Arabidopsis thaliana PAP14 Probable inactive purple acid phosphatase 14

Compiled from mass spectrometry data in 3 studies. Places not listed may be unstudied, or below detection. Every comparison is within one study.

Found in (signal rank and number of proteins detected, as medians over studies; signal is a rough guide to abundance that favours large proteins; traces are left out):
- mature pollen: no. 290 of 3700 (1 study)
- cultured cells: no. 790 of 3500 (1 study)

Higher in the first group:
- seedlings of Arabidopsis thaliana Col-0; 150 mM NaCl for 2 days vs untreated, in Col-0: quantified only in Col-0 salt (n=3)

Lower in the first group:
- Arabidopsis thaliana suspension cell cultures; phosphate vs phosphate-starved: 4.4× (n=4)
- Arabidopsis thaliana suspension cell cultures; phosphite vs phosphate-starved: 4.9× (n=4)